**Proteome of large extracellular vesicles from human MDA-MB-231 breast cancer cells (1 to 185 of 5557)**

Large extracellular vesicles were pelleted by centrifugation from the culture of MDA-MB-231 cells, a mesenchymal-like, highly migratory human triple-negative breast cancer line. This pellet is one of several vesicle populations that were separated by size and sedimentation and then compared. Extracellular vesicles carry membrane, cytoplasmic and sometimes organelle or nuclear material from the cell that releases them.

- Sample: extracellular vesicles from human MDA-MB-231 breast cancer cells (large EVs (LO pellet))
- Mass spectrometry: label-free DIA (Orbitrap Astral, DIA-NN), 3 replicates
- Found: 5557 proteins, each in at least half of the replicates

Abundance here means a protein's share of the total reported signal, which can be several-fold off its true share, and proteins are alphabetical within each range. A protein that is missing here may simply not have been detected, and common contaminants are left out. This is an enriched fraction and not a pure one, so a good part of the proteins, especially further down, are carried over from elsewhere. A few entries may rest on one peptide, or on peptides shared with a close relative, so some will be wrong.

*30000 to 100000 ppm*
- H4C1 Histone H4 [P62805]  annotated in: nucleus and chromosome

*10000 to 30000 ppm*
- ACTG1 Actin, cytoplasmic 2 [P63261]  annotated in: cytoplasm and cytoskeleton
- ATP1A1 Sodium/potassium-transporting ATPase subunit alpha-1 [P05023]  annotated in: cell membrane and basolateral cell membrane
- H2AZ1 Histone H2A.Z [P0C0S5]  annotated in: nucleus and chromosome
- H2BC15 Histone H2B type 1-N [Q99877]  annotated in: nucleus and chromosome
- HSP90AB1 Heat shock protein HSP 90-beta [P08238]  annotated in: cytoplasm and melanosome
- ITGA3 Integrin alpha-3 [P26006]  annotated in: cell membrane and cell projection
- SLC25A5 ADP/ATP translocase 2 [P05141]  annotated in: mitochondrion and membrane
- SLC3A2 Amino acid transporter heavy chain SLC3A2 [P08195]  annotated in: apical cell membrane and cell membrane

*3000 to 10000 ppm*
- ACTN1 Alpha-actinin-1 [P12814]  annotated in: cytoplasm and cytoskeleton
- ACTN4 Alpha-actinin-4 [O43707]  annotated in: nucleus and cytoplasm
- APLP2 Amyloid beta precursor like protein 2 [Q06481]  annotated in: cell membrane and nucleus
- APMAP Adipocyte plasma membrane-associated protein [Q9HDC9]  annotated in: membrane
- APP Amyloid-beta precursor protein [P05067]  annotated in: cell membrane and membrane
- ATP1B1 Sodium/potassium-transporting ATPase subunit beta-1 [P05026]  annotated in: cell membrane and apical cell membrane
- ATP1B3 Sodium/potassium-transporting ATPase subunit beta-3 [P54709]  annotated in: apical cell membrane and basolateral cell membrane
- BSG Basigin [P35613]  annotated in: melanosome and cell membrane
- CALR Calreticulin [P27797]  annotated in: endoplasmic reticulum and cytoplasm
- CANX Calnexin [P27824]  annotated in: endoplasmic reticulum and mitochondrion
- CD44 CD44 antigen [P16070]  annotated in: cell membrane and cell projection
- ENO1 Alpha-enolase [P06733]  annotated in: cytoplasm and cell membrane
- GAPDH Glyceraldehyde-3-phosphate dehydrogenase [P04406]  annotated in: cytoplasm and cytosol
- HLA-A HLA class I histocompatibility antigen, A alpha chain [P04439]  annotated in: cell membrane and endoplasmic reticulum
- HLA-B HLA class I histocompatibility antigen, B alpha chain [P01889]  annotated in: cell membrane and endoplasmic reticulum
- HLA-C HLA class I histocompatibility antigen, C alpha chain [P10321]  annotated in: cell membrane and endoplasmic reticulum
- HSP90AA1 Heat shock protein HSP 90-alpha [P07900]  annotated in: nucleus and cytoplasm
- HSP90B1 Endoplasmin [P14625]  annotated in: endoplasmic reticulum and sarcoplasmic reticulum lumen
- HSPA5 Endoplasmic reticulum chaperone BiP [P11021]  annotated in: endoplasmic reticulum and melanosome
- HSPA8 Heat shock cognate 71 kDa protein [P11142]  annotated in: cytoplasm and melanosome
- HSPG2 Basement membrane-specific heparan sulfate proteoglycan core protein [P98160]  annotated in: secreted and extracellular space
- ITGB1 Integrin beta-1 [P05556]  annotated in: cell membrane and cell projection
- MSN Moesin [P26038]  annotated in: cell membrane and cytoplasm
- NT5E 5'-nucleotidase [P21589]  annotated in: cell membrane
- P4HB Protein disulfide-isomerase [P07237]  annotated in: endoplasmic reticulum and melanosome
- PHB1 Prohibitin 1 [P35232]  annotated in: mitochondrion and nucleus
- PHB2 Prohibitin-2 [Q99623]  annotated in: mitochondrion and cytoplasm
- SLC16A3 Monocarboxylate transporter 4 [O15427]  annotated in: cell membrane and basolateral cell membrane
- SLC1A5 Neutral amino acid transporter B(0) [Q15758]  annotated in: cell membrane and melanosome
- SLC25A3 Solute carrier family 25 member 3 [Q00325]  annotated in: mitochondrion
- SLC25A6 ADP/ATP translocase 3 [P12236]  annotated in: mitochondrion and membrane
- SLC7A5 Large neutral amino acids transporter small subunit 1 [Q01650]  annotated in: apical cell membrane and cell membrane
- SSR1 Translocon-associated protein subunit alpha [P43307]  annotated in: endoplasmic reticulum
- TFRC Transferrin receptor protein 1 [P02786]  annotated in: cell membrane and melanosome
- TPM4 Tropomyosin alpha-4 chain [P67936]  annotated in: cytoplasm and cytoskeleton
- VDAC1 Non-selective voltage-gated ion channel VDAC1 [P21796]  annotated in: mitochondrion and cell membrane
- VDAC2 Non-selective voltage-gated ion channel VDAC2 [P45880]  annotated in: mitochondrion and membrane
- VDAC3 Non-selective voltage-gated ion channel VDAC3 [Q9Y277]  annotated in: mitochondrion and membrane
- YWHAZ 14-3-3 protein zeta/delta [P63104]  annotated in: cytoplasm and melanosome

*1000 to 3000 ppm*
- ACTA2 Actin, aortic smooth muscle [P62736]  annotated in: cytoplasm and cytoskeleton
- ADGRE5 Adhesion G protein-coupled receptor E5 [P48960]  annotated in: cell membrane and secreted
- AGRN Agrin [O00468]  annotated in: secreted and extracellular space
- ALCAM CD166 antigen [Q13740]  annotated in: cell membrane and cell projection
- ALDH2 Aldehyde dehydrogenase, mitochondrial [P05091]  annotated in: mitochondrion
- ALDOA Fructose-bisphosphate aldolase A [P04075]  annotated in: cytoplasm and myofibril
- ANP32A Acidic leucine-rich nuclear phosphoprotein 32 family member A [P39687]  annotated in: nucleus and cytoplasm
- ANXA2 Annexin A2 [P07355]  annotated in: secreted and extracellular space
- ANXA5 Annexin A5 [P08758]
- APOE Apolipoprotein E [P02649]  annotated in: secreted and extracellular space
- ATP5F1A ATP synthase F(1) complex subunit alpha, mitochondrial [P25705]  annotated in: mitochondrion and cell membrane
- ATP5MG ATP synthase F(0) complex subunit g, mitochondrial [O75964]  annotated in: mitochondrion
- C3 Complement C3 [P01024]  annotated in: secreted and cell surface
- CALM1 Calmodulin-1 [P0DP23]  annotated in: cytoplasm and cytoskeleton
- CAP1 Adenylyl cyclase-associated protein 1 [Q01518]  annotated in: cell membrane
- CAV1 Caveolin-1 [Q03135]  annotated in: Golgi and cell membrane
- CD151 CD151 antigen [P48509]  annotated in: cell membrane
- CFL1 Cofilin-1 [P23528]  annotated in: nucleus and cytoplasm
- CKAP4 Cytoskeleton-associated protein 4 [Q07065]  annotated in: endoplasmic reticulum and cell membrane
- CLIC1 Chloride intracellular channel protein 1 [O00299]  annotated in: nucleus and cytoplasm
- COL18A1 Collagen alpha-1(XVIII) chain [P39060]  annotated in: secreted and extracellular space
- CREBRF CREB3 regulatory factor [Q8IUR6]  annotated in: nucleus
- CS Citrate synthase, mitochondrial [O75390]  annotated in: mitochondrion
- CTSD Cathepsin D [P07339]  annotated in: lysosome and melanosome
- DAD1 Dolichyl-diphosphooligosaccharide--protein glycosyltransferase subunit DAD1 [P61803]  annotated in: endoplasmic reticulum
- DDOST Dolichyl-diphosphooligosaccharide--protein glycosyltransferase 48 kDa subunit [P39656]  annotated in: endoplasmic reticulum
- EBP 3-beta-hydroxysteroid-Delta(8),Delta(7)-isomerase [Q15125]  annotated in: endoplasmic reticulum and nucleus
- EDIL3 EGF-like repeat and discoidin I-like domain-containing protein 3 [O43854]  annotated in: secreted
- EEF1A1 Elongation factor 1-alpha 1 [P68104]  annotated in: cytoplasm and nucleus
- EEF1B2 Elongation factor 1-beta [P24534]
- EEF1D Elongation factor 1-delta [P29692]  annotated in: nucleus
- EPHX1 Epoxide hydrolase 1 [P07099]  annotated in: microsome membrane and endoplasmic reticulum
- ERP29 Endoplasmic reticulum resident protein 29 [P30040]  annotated in: endoplasmic reticulum and melanosome
- F10 Coagulation factor X [P00742]  annotated in: secreted
- F3 Tissue factor [P13726]  annotated in: membrane and secreted
- FLNB Filamin-B [O75369]  annotated in: cytoplasm and cell cortex
- GABARAPL2 Gamma-aminobutyric acid receptor-associated protein-like 2 [P60520]  annotated in: cytoplasmic vesicle and autophagosome
- GANAB Neutral alpha-glucosidase AB [Q14697]  annotated in: endoplasmic reticulum and Golgi
- GHITM Growth hormone-inducible transmembrane protein [Q9H3K2]  annotated in: mitochondrion
- GNB1 Guanine nucleotide-binding protein G(I)/G(S)/G(T) subunit beta-1 [P62873]
- GNB2 Guanine nucleotide-binding protein G(I)/G(S)/G(T) subunit beta-2 [P62879]  annotated in: cytoplasm and perinuclear region
- GPC1 Glypican-1 [P35052]  annotated in: cell membrane and endosome
- GPD2 Glycerol-3-phosphate dehydrogenase, mitochondrial [P43304]  annotated in: mitochondrion
- GSTO1 Glutathione S-transferase omega-1 [P78417]  annotated in: cytoplasm and cytosol
- H1-4 Histone H1.4 [P10412]  annotated in: nucleus and chromosome
- H2BC3 Histone H2B type 1-B [P33778]  annotated in: nucleus and chromosome
- HDGF Hepatoma-derived growth factor [P51858]  annotated in: nucleus and cytoplasm
- HM13 Signal peptide peptidase [Q8TCT9]  annotated in: endoplasmic reticulum and membrane
- HSPA9 Stress-70 protein, mitochondrial [P38646]  annotated in: mitochondrion and nucleus
- HSPD1 60 kDa heat shock protein, mitochondrial [P10809]  annotated in: mitochondrion
- HSPE1 10 kDa heat shock protein, mitochondrial [P61604]  annotated in: mitochondrion
- IQGAP1 Ras GTPase-activating-like protein IQGAP1 [P46940]  annotated in: cell membrane and nucleus
- ITGA5 Integrin alpha-5 [P08648]  annotated in: cell membrane and cell junction
- ITGA6 Integrin alpha-6 [P23229]  annotated in: cell membrane
- ITGB4 Integrin beta-4 [P16144]  annotated in: cell membrane and cell junction
- LAMP1 Lysosome-associated membrane glycoprotein 1 [P11279]  annotated in: lysosome and endosome membrane
- LDHA L-lactate dehydrogenase A chain [P00338]  annotated in: cytoplasm
- LDHB L-lactate dehydrogenase B chain [P07195]  annotated in: cytoplasm and mitochondrion
- LMAN2 Vesicular integral-membrane protein VIP36 [Q12907]  annotated in: endoplasmic reticulum and Golgi
- MDH2 Malate dehydrogenase, mitochondrial [P40926]  annotated in: mitochondrion
- MFGE8 Lactadherin [Q08431]  annotated in: membrane and secreted
- MMP14 Matrix metalloproteinase-14 [P50281]  annotated in: cell membrane and melanosome
- MYADM Myeloid-associated differentiation marker [Q96S97]  annotated in: membrane
- MYH3 Myosin-3 [P11055]  annotated in: cytoplasm and myofibril
- MYL11 Myosin regulatory light chain 11 [Q96A32]
- MYL12B Myosin regulatory light chain 12B [O14950]
- MYL6 Myosin light polypeptide 6 [P60660]
- MYOF Myoferlin [Q9NZM1]  annotated in: cell membrane and nucleus
- NAP1L1 Nucleosome assembly protein 1-like 1 [P55209]  annotated in: nucleus and melanosome
- NCEH1 Neutral cholesterol ester hydrolase 1 [Q6PIU2]  annotated in: cell membrane and microsome
- NIBAN2 Protein Niban 2 [Q96TA1]  annotated in: cytoplasm and cytosol
- NME1 Nucleoside diphosphate kinase A [P15531]  annotated in: cytoplasm and nucleus
- PDIA3 Protein disulfide-isomerase A3 [P30101]  annotated in: endoplasmic reticulum and melanosome
- PDIA4 Protein disulfide-isomerase A4 [P13667]  annotated in: endoplasmic reticulum and melanosome
- PDIA6 Protein disulfide-isomerase A6 [Q15084]  annotated in: endoplasmic reticulum and cell membrane
- PFN1 Profilin-1 [P07737]  annotated in: cytoplasm and cytoskeleton
- PKM Pyruvate kinase PKM [P14618]  annotated in: cytoplasm and nucleus
- PLP2 Proteolipid protein 2 [Q04941]  annotated in: membrane
- PLS3 Plastin-3 [P13797]  annotated in: cytoplasm
- PODXL Podocalyxin [O00592]  annotated in: apical cell membrane and cell projection
- PPIA Peptidyl-prolyl cis-trans isomerase A [P62937]  annotated in: cytoplasm and secreted
- PRDX1 Peroxiredoxin-1 [Q06830]  annotated in: cytoplasm and melanosome
- PRKCSH Glucosidase 2 subunit beta [P14314]  annotated in: endoplasmic reticulum
- RAB3D Ras-related protein Rab-3D [O95716]  annotated in: cell membrane
- RAB5C Ras-related protein Rab-5C [P51148]  annotated in: cell membrane and early endosome membrane
- RAB7A Ras-related protein Rab-7a [P51149]  annotated in: cytoplasmic vesicle and phagosome membrane
- RAC1 Ras-related C3 botulinum toxin substrate 1 [P63000]  annotated in: cell membrane and melanosome
- RAP1A Ras-related protein Rap-1A [P62834]  annotated in: cell membrane and cytoplasm
- RPL10A Large ribosomal subunit protein uL1 [P62906]  annotated in: cytoplasm
- RPLP0 Large ribosomal subunit protein uL10 [P05388]  annotated in: nucleus and cytoplasm
- RPN1 Dolichyl-diphosphooligosaccharide--protein glycosyltransferase subunit 1 [P04843]  annotated in: endoplasmic reticulum and melanosome
- RPS27A Ubiquitin-ribosomal protein eS31 fusion protein [P62979]  annotated in: cytoplasm and nucleus
- S100A10 Protein S100-A10 [P60903]
- SAMM50 Sorting and assembly machinery component 50 homolog [Q9Y512]  annotated in: mitochondrion and cytoplasm
- SEC11A Signal peptidase complex catalytic subunit SEC11A [P67812]  annotated in: endoplasmic reticulum
- SET Protein SET [Q01105]  annotated in: cytoplasm and cytosol
- SLC25A24 Mitochondrial adenyl nucleotide antiporter SLC25A24 [Q6NUK1]  annotated in: mitochondrion
- SLC25A4 ADP/ATP translocase 1 [P12235]  annotated in: mitochondrion and membrane
- SLC29A1 Equilibrative nucleoside transporter 1 [Q99808]  annotated in: basolateral cell membrane and apical cell membrane
- SLC2A1 Solute carrier family 2, facilitated glucose transporter member 1 [P11166]  annotated in: cell membrane and melanosome
- SLC43A3 Equilibrative nucleobase transporter 1 [Q8NBI5]  annotated in: basolateral cell membrane
- SLC7A1 High affinity cationic amino acid transporter 1 [P30825]  annotated in: cell membrane
- SPARCL1 SPARC-like protein 1 [Q14515]  annotated in: secreted and extracellular space
- SPP2 Secreted phosphoprotein 24 [Q13103]  annotated in: secreted
- SSR4 Translocon-associated protein subunit delta [P51571]  annotated in: endoplasmic reticulum
- ST13 Hsc70-interacting protein [P50502]  annotated in: cytoplasm
- STT3A Dolichyl-diphosphooligosaccharide--protein glycosyltransferase subunit STT3A [P46977]  annotated in: endoplasmic reticulum
- SYNGR2 Synaptogyrin-2 [O43760]  annotated in: cytoplasmic vesicle membrane and cytoplasmic vesicle
- SYPL1 Synaptophysin-like protein 1 [Q16563]  annotated in: cytoplasmic vesicle membrane and melanosome
- THBS1 Thrombospondin-1 [P07996]  annotated in: secreted and cell surface
- TMED10 Transmembrane emp24 domain-containing protein 10 [P49755]  annotated in: endoplasmic reticulum and Golgi
- TMED9 Transmembrane emp24 domain-containing protein 9 [Q9BVK6]  annotated in: endoplasmic reticulum and Golgi
- TMEM109 Voltage-gated monoatomic cation channel TMEM109 [Q9BVC6]  annotated in: nucleus and endoplasmic reticulum
- TOMM40 Mitochondrial import receptor subunit TOM40 homolog [O96008]  annotated in: mitochondrion
- TPI1 Triosephosphate isomerase [P60174]  annotated in: cytoplasm
- TTN Titin [Q8WZ42]  annotated in: cytoplasm and nucleus
- TUBA1C Tubulin alpha-1C chain [Q9BQE3]  annotated in: cytoplasm and cytoskeleton
- VIM Vimentin [P08670]  annotated in: cytoplasm and cytoskeleton
- WDR1 WD repeat-containing protein 1 [O75083]  annotated in: cytoplasm and cytoskeleton
- YWHAB 14-3-3 protein beta/alpha [P31946]  annotated in: cytoplasm and melanosome
- YWHAE 14-3-3 protein epsilon [P62258]  annotated in: nucleus and cytoplasm

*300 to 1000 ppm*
- CD55 Complement decay-accelerating factor [P08174]  annotated in: cell membrane and secreted
- CD81 CD81 antigen [P60033]  annotated in: cell membrane and basolateral cell membrane
- CDCP1 CUB domain-containing protein 1 [Q9H5V8]  annotated in: cell membrane and secreted
- COX5B Cytochrome c oxidase subunit 5B, mitochondrial [P10606]  annotated in: mitochondrion
- EMP3 Epithelial membrane protein 3 [P54852]  annotated in: membrane
- ERLIN1 Erlin-1 [O75477]  annotated in: endoplasmic reticulum
- GNAI2 Guanine nucleotide-binding protein G(i) subunit alpha-2 [P04899]  annotated in: cytoplasm and cytoskeleton
- GOT2 Aspartate aminotransferase, mitochondrial [P00505]  annotated in: mitochondrion and cell membrane
- MCAM Cell surface glycoprotein MUC18 [P43121]  annotated in: membrane
- MDH1 Malate dehydrogenase, cytoplasmic [P40925]  annotated in: cytoplasm and cytosol
- MIF Macrophage migration inhibitory factor [P14174]  annotated in: secreted and cytoplasm
- MPZL1 Myelin protein zero-like protein 1 [O95297]  annotated in: membrane
- MYH1 Myosin-1 [P12882]  annotated in: cytoplasm and myofibril
- PPIB Peptidyl-prolyl cis-trans isomerase B [P23284]  annotated in: virion and endoplasmic reticulum
- RAB11A Ras-related protein Rab-11A [P62491]  annotated in: cell membrane and endosome membrane
- S100A4 Protein S100-A4 [P26447]  annotated in: secreted and nucleus

Histones rank alongside plasma membrane transporters and adhesion receptors such as the sodium pump ATP1A1, SLC3A2 and the integrins ITGA3 and ITGB1. Mitochondrial carriers, prohibitins and ER chaperones also rank high. The pellet is therefore a mixture of vesicle types and cell-derived material, not a single purified vesicle class.